## PGR5-like protein 1B, chloroplastic (PGRL1B), Arabidopsis thaliana [Q8GYC7]

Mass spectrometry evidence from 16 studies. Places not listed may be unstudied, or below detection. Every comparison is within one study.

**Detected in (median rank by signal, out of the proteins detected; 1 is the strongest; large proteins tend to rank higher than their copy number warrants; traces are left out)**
• shoot  #1800 of 6100 (2 studies, 1600 to 2000)
• leaf epidermis  #2000 of 3700 (1 study)
• seedling  #2700 of 4800 (4 studies, 2300 to 3300)
• seed  #3400 of 7800 (1 study)
• leaf epidermis (Arabidopsis thaliana with Fusarium graminearum)  #2500 of 3600 (1 study)
• whole plant  #4500 of 7500 (2 studies, 2700 to 6200)

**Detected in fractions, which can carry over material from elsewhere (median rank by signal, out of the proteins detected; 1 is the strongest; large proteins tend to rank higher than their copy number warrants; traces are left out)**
• shoot, thylakoids  #200 of 2600 (1 study)
• leaf, chloroplasts  #290 of 1400 (1 study)
• leaf, thylakoid membranes  #370 of 1600 (2 studies, 240 to 500)

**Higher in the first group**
• 72 h white light vs 0 h (etiolated) [whole seedlings of Arabidopsis thaliana Col-0 grown 3 days in the dark]: 2.1-fold (n=3)
• 96 h white light vs 0 h (etiolated) [whole seedlings of Arabidopsis thaliana Col-0 grown 3 days in the dark]: 3.5-fold (n=3)
• light-grown vs dark-grown [Arabidopsis thaliana cell suspension cultures]: 3.4-fold (n=4)

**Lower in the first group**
• proUBQ10::sfGFP-MfnG (OMY-producing) vs wild type [shoots of 14-day-old Arabidopsis thaliana seedlings grown on MS Gelzan plates]: 3.5-fold (n=3)